## 5575837 (Casein kinase II subunit alpha), Aedes aegypti

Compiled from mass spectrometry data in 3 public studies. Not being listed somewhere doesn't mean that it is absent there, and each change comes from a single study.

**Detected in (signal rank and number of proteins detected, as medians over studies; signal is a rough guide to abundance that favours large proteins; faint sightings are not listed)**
• midgut | #610 of 2900 (1 study)
• Aag-2 cells (Aedes aegypti with Chikungunya virus) | #570 of 1300 (1 study)
• Aag-2 cells | #640 of 1400 (1 study)
• testis (Aedes aegypti with Wolbachia pipientis) | #1400 of 2400 (1 study)